Endocannabinoids and monoacylglycerols in plasma of northern elephant seal pups early in the post-weaning fast

Northern elephant seal pups go without food for weeks after weaning and live off their blubber. Blood was taken from pups one to two weeks into this fast, just before an intravenous insulin tolerance test. A targeted panel measured N-acylethanolamines (such as anandamide and oleoylethanolamide) and monoacylglycerols (such as 2-arachidonoylglycerol), lipid signals that help regulate appetite, energy balance and inflammation.

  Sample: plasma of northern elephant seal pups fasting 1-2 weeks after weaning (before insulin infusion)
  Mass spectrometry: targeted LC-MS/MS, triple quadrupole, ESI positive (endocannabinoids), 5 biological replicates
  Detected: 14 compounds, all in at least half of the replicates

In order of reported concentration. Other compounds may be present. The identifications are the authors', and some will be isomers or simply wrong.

  MG 18:1
  Oleoylethanolamide
  MG 20:4
  Stearoyl ethanolamide
  Palmitoylethanolamide
  MG 0:0/18:2/0:0
  Docosahexaenoyl ethanolamide
  Arachidonoyl ethanolamide
  MG 18:2
  Linoleoyl ethanolamide
  Docosatetraenoyl ethanolamide
  Dihomo-gamma-linolenoyl ethanolamide
  Prostaglandin F2alpha ethanolamide
  alpha-Linolenoyl ethanolamide

MG 18:1 is the most abundant, followed by oleoylethanolamide and MG 20:4 (2-arachidonoylglycerol), then stearoyl- and palmitoylethanolamide. Anandamide (arachidonoyl ethanolamide) is a minor component. Acyl groups migrate readily between the 1- and 2-positions of glycerol, so the assignment of monoacylglycerol isomers is uncertain.